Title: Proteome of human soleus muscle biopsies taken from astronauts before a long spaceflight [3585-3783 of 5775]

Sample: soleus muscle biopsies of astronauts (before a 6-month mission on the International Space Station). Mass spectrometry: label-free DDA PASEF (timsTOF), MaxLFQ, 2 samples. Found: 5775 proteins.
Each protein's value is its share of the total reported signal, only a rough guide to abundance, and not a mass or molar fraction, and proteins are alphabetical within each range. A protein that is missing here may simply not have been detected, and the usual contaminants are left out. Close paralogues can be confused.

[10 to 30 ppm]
AATF
ABHD5
ACAA1
ACOT9
ADAM10
ALDH3B1/ALDH3B2
ANK2
ANKIB1
ANKRD27
AP1B1
APOA2
APOL1
ARHGAP12
ARHGAP21
ASB15
ATG7
BMP2K
BNIP2/ATCAY
BRD4
BUB1B
C7
C9orf78
CASP8
CCDC102A
CCDC43
CD163
CD2AP
CDK4
CDK5RAP3
CEP128
CFI
CMC2
COQ8B
CPSF2
CSTF2T
CYBC1
CYRIA
DBT
DCAF1
DCUN1D5
DDHD2
DDX5
DDX6
DHDDS
DHRS7C
DHX36
DHX8
DNAJB6
DNAJC2
DOCK6
DPT
DPY19L3
DYRK1A
EDEM3
EIF3H
EIF4E3
EMG1
ENDOG
ENTPD6
EPHA2
ERH
FADS1
FAM219A
FAM76B
FAM91A1
FANCI
FASTKD2
FILIP1L
FTSJ3
GALNT1
GALNT7
GCAT
GHDC
GPT2
GTF2E2
HAUS3
HEATR3
HEBP1
HGFAC
HNRNPM
HOXC8/HOXB8
IAH1
ITIH1
ITPRID2
JAGN1
KIF15
KLHL22
KYAT1
LASP1
LRRC40
LRRC8A
LTV1
MAD1L1
MAPK8
MED27
METTL16
MFSD1
MLPH
MOSPD2
MPST
MRC2
MRPS12
MRPS22
MRPS26
MTARC2
MTM1
MYLK3
NAA30
NADK
NAV2
NCAM1
NMNAT3
NOC2L
NOL6
NRBP1
NRDC
NT5DC2
NUDT12
NUDT4
NUP54
OGA
OMA1
OXR1
PAXX
PCDHGC3
PDIA4
PEX16
PFKFB1
PHYH
PIP4K2A
PITHD1
PKP1
PLAU
PLCG1
PLRG1
PNISR
PODN
POLD3
POLE
POLR1D
POLR3B
PPCDC
PPP1CC
PRPSAP2
PXDN
QKI
RAB5A
RAPGEF2
RARS2
RBM5
RFC1
RHOT2
RPA3
RPP38
RPS15
RPS19
RSU1
RXRB
SAE1
SAMHD1
SEMA7A
SERPINA12
SFN
SH3GLB2
SLC25A24
SLC25A46
SLC35B2
SNTA1
SRSF7
STAU2
SUGT1
TADA3
TARS1
TGFB1I1
THTPA
TIMMDC1
TKFC
TMTC3
TNXB
TPPP
TRAFD1
TRAM1
TRMT2A
TSFM
TTC28
TUBB6
TXNDC17
UBE2H
UQCC1
URI1
USP10
UXS1
VRK1
WASHC2C
WDR33
WDR47
YLPM1
ZC3H13
ZNF346